## Rat maternal liver metabolites at involution day 4 versus lactation day 10

After lactation the maternal rat liver regresses toward its pre-pregnancy size, a process called involution. This comparison sets liver on day 4 of involution against liver at lactation day 10. Polar extracts were analysed by reversed-phase LC-MS in positive ion mode.

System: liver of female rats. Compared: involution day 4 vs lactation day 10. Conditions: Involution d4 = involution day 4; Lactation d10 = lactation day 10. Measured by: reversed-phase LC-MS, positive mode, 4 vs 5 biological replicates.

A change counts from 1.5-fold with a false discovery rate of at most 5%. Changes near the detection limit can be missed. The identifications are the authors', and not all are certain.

Of 142 compounds compared, 8 were higher and 12 lower in “Involution d4” than in “Lactation d10”.

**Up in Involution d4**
- N6-Methyllysine | 4.4×
- Threonine | 2.1×
- CAR 3:0 | 2.1×
- Argininosuccinic acid | 2×
- 4-Acetamidobutanoic acid | 1.9×
- N-Acetylmethionine | 1.6×
- CAR 4:0 | 1.6×
- LPC 20:4 | 1.5×

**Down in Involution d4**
- Sarcosine | 5.3×
- Dihydrofolic acid | 2.9×
- Spermine | 2.3×
- Methionine sulfoxide | 2.1×
- Putrescine | 2×
- Guanine | 1.8×
- Valine | 1.8×
- N5-Methylglutamine | 1.7×
- Methionine | 1.7×
- Arabinose | 1.7×
- Proline | 1.5×
- gamma-Glutamylalanine | 1.5×

N6-Methyllysine is highest at involution day 4. The short-chain acylcarnitines CAR 3:0 and CAR 4:0 recover from low lactation levels, while sarcosine, the polyamines spermine and putrescine, and several amino acids are lower than in lactation.